mct-3 MonoCarboxylate Transporter family in Caenorhabditis elegans

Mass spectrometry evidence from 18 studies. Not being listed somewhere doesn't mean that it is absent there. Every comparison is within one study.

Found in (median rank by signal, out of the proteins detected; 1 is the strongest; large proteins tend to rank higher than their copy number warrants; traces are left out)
  young adult — #770 of 4900 (3 studies, 740 to 1500)
  whole animal — #1000 of 5500 (2 studies, 930 to 1100)
  whole organism — #1200 of 4500 (5 studies, 1100 to 2500)
  whole body — #1400 of 5100 (4 studies, 940 to 2800)
  larva — #1500 of 3300 (1 study)
  adult worm — #1400 of 2100 (1 study)

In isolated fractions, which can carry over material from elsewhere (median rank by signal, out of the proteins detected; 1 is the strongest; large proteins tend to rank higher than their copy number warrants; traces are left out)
  whole animal, polysomes — #660 of 2900 (1 study)
  whole animal, insoluble fraction — #830 of 3900 (1 study)
  whole-animal lysate, insoluble fraction — #760 of 2700 (1 study)

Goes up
  L3 larvae (exiting dauer) vs dauer larvae — whole daf-2(e1370) mutant Caenorhabditis elegans larvae — 11x (n=3)
  GCN1 mutant vs wild type, young — polysome fraction of Caenorhabditis elegans — 1.8x (n=3)

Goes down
  adult day 10 vs adult day 5 — single whole adult Caenorhabditis elegans worms — 1.9x (n=10)
  day 6 vs day 0, wild type — insoluble protein aggregates from Caenorhabditis elegans — 2.1x (n=3)
  added Sip1 vs no added chaperone — soluble fraction of lysate from non-synchronized hsp-17 deletion Caenorhabditis elegans heated at 37 °C — 1.5x (n=4)
  added Sip1 vs no added chaperone — insoluble fraction of lysate from non-synchronized hsp-17 deletion Caenorhabditis elegans heated at 37 °C — 2.1x (n=4)
  day 5 vs day 1 of adulthood, wild type — whole adult C. elegans worms — 2.3x (n=4)
  day 15 vs day 1 of adulthood, wild type — whole adult C. elegans worms — 2.5x (n=4)
  adult day 12 vs adult day 2, both control RNAi — whole adult Caenorhabditis elegans worms fed E. coli HT115 — 1.9x (n=5)